Title: Pleckstrin homology domain-containing family A member 6 (PLEKHA6), Homo sapiens (entries 1 to 181 of 362)

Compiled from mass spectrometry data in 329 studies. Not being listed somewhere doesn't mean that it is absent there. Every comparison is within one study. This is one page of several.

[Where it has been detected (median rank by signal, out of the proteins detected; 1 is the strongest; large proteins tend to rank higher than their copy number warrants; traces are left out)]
- SW1463 cells  #360 of 8600 (1 study)
- BeWo b30 cells  #460 of 4000 (1 study)
- prefrontal cortex  #1000 of 8500 (1 study)
- kidney tubules  #840 of 5000 (1 study)
- kidney tubulointerstitium  #1100 of 6800 (1 study)
- MCF7 and T47D cells  #1200 of 7400 (1 study)
- colon goblet cells  #1300 of 6800 (1 study)
- A549-ACE2 cells  #1300 of 6300 (1 study)
- A549-ACE2 cells (Homo sapiens with Severe acute respiratory syndrome coronavirus 2)  #1300 of 6300 (1 study)
- HPAC cells  #1300 of 6100 (1 study)
- hepatocyte spheroids  #960 of 3100 (1 study)
- placental villi  #1000 of 3200 (1 study)
- pancreas  #1300 of 5400 (2 studies, 870 to 1800)
- placental villi (Homo sapiens with Zika virus)  #1000 of 3200 (1 study)
- esophagus  #1500 of 5800 (3 studies, 1200 to 3100)
- BT-20 cells  #1800 of 8100 (1 study)
- iPSC-derived retinal pigment epithelium  #1700 of 7600 (1 study)
- LS180 cells  #2100 of 11000 (1 study)
- SU.86.86 cells  #1800 of 7900 (1 study)
- sensorimotor cortex  #1200 of 3200 (1 study)
- colorectal adenoma  #1500 of 5200 (2 studies, 1100 to 1900)
- enteroids  #1800 of 6300 (1 study)
- left ventricle myocardium  #1200 of 2800 (1 study)
- pancreatic neuroendocrine neoplasm  #1800 of 7000 (1 study)
- trophoblast stem cells  #1600 of 5200 (2 studies, 950 to 2300)
- KM12 cells  #1700 of 5500 (2 studies, 1600 to 1700)
- colon  #1600 of 4600 (4 studies, 1400 to 2200)
- middle temporal gyrus  #1300 of 3200 (1 study)
- IGROV1 cells  #1700 of 5200 (1 study)
- prostate cancer organoids  #2000 of 7100 (1 study)
- germinal vesicle oocytes  #1900 of 6000 (1 study)
- blastocyst  #1900 of 5800 (1 study)
- colorectal cancer organoids  #1900 of 6300 (2 studies, 1500 to 2300)
- iPSC-derived neural cells  #2300 of 8300 (1 study)
- metastatic pancreatic ductal adenocarcinoma tumor  #2100 of 7000 (1 study)
- kidney  #1700 of 4200 (4 studies, 1000 to 2100)
- heart left ventricle  #2200 of 6800 (2 studies, 1400 to 2900)
- KURAMOCHI cells  #1900 of 5100 (1 study)
- colon organoids  #1900 of 5400 (2 studies, 1700 to 2200)
- kidney cortex  #1800 of 4600 (2 studies, 1400 to 2200)
- pancreatic islets  #1900 of 5200 (2 studies, 1700 to 2200)
- skin fibroblasts  #2200 of 6500 (2 studies, 2100 to 2200)
- transplanted colon organoids  #1800 of 4700 (1 study)
- HT-29 cells  #2400 of 8000 (4 studies, 1800 to 3600)
- H441 cells  #2400 of 7600 (3 studies, 430 to 3300)
- adrenal gland  #2300 of 6900 (2 studies, 540 to 4100)
- 22Rv1 cells  #2100 of 5600 (6 studies, 1200 to 3500)
- SCC13 cells  #1800 of 4400 (1 study)
- KM12SM cells  #2300 of 6700 (1 study)
- renal proximal tubular epithelial cells (Homo sapiens with BK polyomavirus)  #2400 of 7500 (1 study)
- CaOV3 cells  #2000 of 5000 (1 study)
- LM2 cells  #2400 of 7400 (1 study)
- MDA-MB-468 cells  #2400 of 6700 (3 studies, 2200 to 4500)
- frontal cortex  #2100 of 5300 (2 studies, 1800 to 2400)
- HCCLM3 cells  #2200 of 5800 (1 study)
- liver metastasis  #2400 of 7000 (1 study)
- AsPC-1 cells  #2100 of 5300 (2 studies, 1900 to 2300)
- motor cortex  #1600 of 3000 (1 study)
- KM12C cells  #2400 of 6800 (1 study)
- renal proximal tubular epithelial cells  #2500 of 7500 (1 study)
- A-498 cells  #2500 of 7400 (1 study)
- SH-SY5Y cells  #2600 of 7500 (10 studies, middle half 2100 to 2900)
- KCNR cells  #2800 of 8700 (1 study)
- intestine  #1500 of 2600 (1 study)
- hepatocytes  #2000 of 4300 (6 studies, 780 to 3100)
- pancreatic tumor  #2800 of 8200 (2 studies, 2700 to 2800)
- colon mucosa  #2000 of 4200 (3 studies, 2000 to 3000)
- intestinal epithelial cell monolayers  #2300 of 5500 (1 study)
- TT cells  #2800 of 8100 (1 study)
- entorhinal cortex  #2100 of 4800 (1 study)
- induced neurons  #2700 of 7600 (3 studies, 1200 to 2800)
- T47D cells  #2200 of 5300 (4 studies, 1900 to 2600)
- exocrine pancreas parenchyma  #2400 of 5900 (1 study)
- CA1 region of hippocampus  #2200 of 5300 (1 study)
- meningioma  #1400 of 2100 (1 study)
- perirhinal cortex  #2200 of 4900 (1 study)
- Merkel cell carcinoma xenograft tumor (Homo sapiens with Mus musculus)  #3200 of 11000 (1 study)
- iPSC-derived neuronal cells  #2700 of 7600 (1 study)
- white matter  #2700 of 6900 (1 study)
- intestinal organoid monolayers (Homo sapiens with microbial community)  #2600 of 6300 (1 study)
- intrahepatic cholangiocarcinoma cell lines  #1700 of 2700 (1 study)
- cardiac organoids  #2300 of 5200 (2 studies, 2100 to 2600)
- temporal cortex  #2300 of 4800 (2 studies, 2000 to 2500)
- NB1 cells  #3000 of 8300 (2 studies, 1600 to 4400)
- LS1034 cells  #2900 of 7900 (1 study)
- pancreatic stroma  #2400 of 5300 (1 study)
- pancreatic tumor epithelium  #1900 of 3200 (1 study)
- SNU-423 cells  #2700 of 6600 (1 study)
- patient-derived tumoroids  #2800 of 6600 (1 study)
- prostate tumor orthograft (Homo sapiens with Mus musculus)  #1900 of 3000 (1 study)
- A549 cells (Homo sapiens with Influenza A virus)  #3200 of 8800 (2 studies, 3100 to 3400)
- substantia nigra  #2500 of 5000 (2 studies, 2400 to 2500)
- hESC-derived organoids  #2900 of 7200 (1 study)
- cultured breast cell line  #2900 of 6900 (1 study)
- MKL-1 cells (Homo sapiens with Merkel cell polyomavirus)  #2200 of 3900 (1 study)
- induced hepatocytes  #2700 of 5900 (1 study)
- colorectal tumor  #2800 of 6100 (3 studies, 2600 to 4000)
- Hep3B2.1-7 cells  #2900 of 6600 (1 study)
- OVSAHO cells  #2500 of 5000 (1 study)
- H1944 cells  #1900 of 2700 (1 study)
- Calu-3 cells  #3100 of 7400 (2 studies, 2600 to 3600)
- MCF-7 cells  #3000 of 6700 (16 studies, middle half 2100 to 4000)
- mammary xenograft tumor (Homo sapiens with Mus musculus)  #3300 of 8100 (1 study)
- interventricular septum  #2700 of 5400 (1 study)
- Calu-3 cells (Homo sapiens with Severe acute respiratory syndrome coronavirus 2)  #3200 of 7400 (3 studies, 2600 to 3900)
- ileum  #2200 of 3500 (1 study)
- jejunal enteroids  #3000 of 6700 (1 study)
- JHOC-5 cells  #3100 of 6900 (2 studies, 1900 to 4300)
- Capan-2 cells  #2600 of 4900 (1 study)
- A431 cells  #3400 of 8000 (2 studies, 1700 to 5000)
- NCI-H660 cells  #3700 of 9500 (1 study)
- RPE1 cells  #2100 of 3000 (1 study)
- cerebral cortex  #2900 of 5600 (3 studies, 2700 to 3500)
- premotor cortex  #2300 of 3700 (1 study)
- tumor  #3000 of 6200 (1 study)
- SK-OV-3 cells  #2400 of 3900 (1 study)
- liver spheroids  #3000 of 5900 (1 study)
- stem cell-derived cardiomyocyte aggregates  #2400 of 4000 (1 study)
- KM12L4a cells  #2900 of 5600 (1 study)
- luminal progenitor cells  #3000 of 5800 (1 study)
- BE(2)-C cells  #3400 of 7400 (1 study)
- OVCAR-8 cells  #3200 of 6600 (1 study)
- Panc 10.05 cells  #2900 of 5500 (1 study)
- breast tumor  #2800 of 4900 (3 studies, 1400 to 4400)
- rectal cancer  #2500 of 4000 (1 study)
- low-grade serous ovarian carcinoma cell lines  #3000 of 5500 (1 study)
- Caco-2 cells  #3300 of 6800 (3 studies, 2700 to 4600)
- MFM223 and MDA-MB-231 cells  #3300 of 6900 (1 study)
- hippocampus  #2600 of 4200 (3 studies, 2100 to 2800)
- WaGa cells (Homo sapiens with Merkel cell polyomavirus)  #2600 of 4200 (1 study)
- SK-MEL-28 cells  #4200 of 11000 (1 study)
- liver  #2800 of 4700 (10 studies, middle half 2400 to 3000)
- A2780 cells  #3200 of 6300 (2 studies, 2200 to 4300)
- gastric cancer cell lines  #3500 of 7500 (1 study)
- cerebral organoids  #3400 of 6800 (3 studies, 2400 to 4400)
- LS174T cells  #3200 of 6000 (1 study)
- GP2d cells  #3200 of 6200 (1 study)
- primary hepatocytes  #3100 of 5400 (2 studies, 2700 to 3400)
- exocrine pancreas  #3200 of 5800 (2 studies, 2800 to 3500)
- breast  #3200 of 5900 (1 study)
- HPAF-II cells  #2900 of 4900 (1 study)
- BT-474 cells  #3800 of 8000 (2 studies, 2900 to 4600)
- iPSC-derived neurons  #3800 of 8100 (3 studies, 2200 to 4600)
- MCF10A cells  #3600 of 7300 (4 studies, 1600 to 4400)
- retinal pigment epithelium  #3600 of 7100 (1 study)
- MDA-MB-231 cells  #3600 of 7000 (7 studies, 2700 to 6200)
- brain  #3000 of 4900 (4 studies, 1400 to 4000)
- Caco-2 cells (Homo sapiens with Severe acute respiratory syndrome coronavirus 2)  #3400 of 6300 (2 studies, 2200 to 4600)
- NIH:OVCAR-3 cells  #3000 of 4900 (1 study)
- kidney organoids  #2800 of 4200 (1 study)
- SW620 cells  #3700 of 7300 (2 studies, 3200 to 4300)
- iPSC-derived cardioids  #3000 of 4600 (1 study)
- heart  #2900 of 4300 (2 studies, 2800 to 3000)
- COR-L24 cells  #4100 of 8500 (1 study)
- PC-3 cells  #3900 of 7500 (3 studies, 3300 to 4500)
- myocardium  #3500 of 6000 (1 study)
- jejunal enterocytes  #3500 of 6200 (1 study)
- jejunal mucosa  #3600 of 6400 (1 study)
- A549 cells  #3900 of 7300 (15 studies, middle half 3200 to 4200)
- lung adenocarcinoma cells  #3800 of 7100 (2 studies, 2700 to 5000)
- SKOV3-IP1 cells  #3600 of 6300 (1 study)
- mammary epithelial and breast cancer cell lines  #3000 of 4300 (1 study)
- bile duct  #3100 of 4600 (1 study)
- SNU-C5 cells (Homo sapiens with Escherichia coli)  #4400 of 9100 (1 study)
- HFFF-TERT fibroblasts (Homo sapiens with human cytomegalovirus)  #3500 of 5800 (1 study)
- N/TERT-1 keratinocytes  #3800 of 6900 (1 study)
- SK-N-BE(2) cells  #4100 of 7600 (1 study)
- lung  #4400 of 8800 (3 studies, 2100 to 6500)
- SNU-C5 cells  #4200 of 8000 (1 study)
- LM3 cells  #3400 of 5300 (1 study)
- brain organoids (Homo sapiens with Oropouche virus)  #3400 of 5200 (1 study)
- iPSC-derived cardiac cells  #3900 of 6800 (1 study)
- right atrium  #3400 of 5200 (2 studies, 3400 to 3500)
- A549-hACE2 cells  #3900 of 6700 (1 study)
- embryoid bodies  #4700 of 9500 (1 study)
- HCT116 cells  #5000 of 11000 (1 study)
- A549-hACE2 cells (Homo sapiens with Severe acute respiratory syndrome coronavirus 2)  #4000 of 6700 (1 study)
- iPSC-derived astrocytes  #3600 of 5200 (1 study)
- mesangial cells  #4100 of 6800 (1 study)
- Hs 578T cells  #3700 of 5500 (1 study)
- medulloblastoma  #4200 of 7200 (1 study)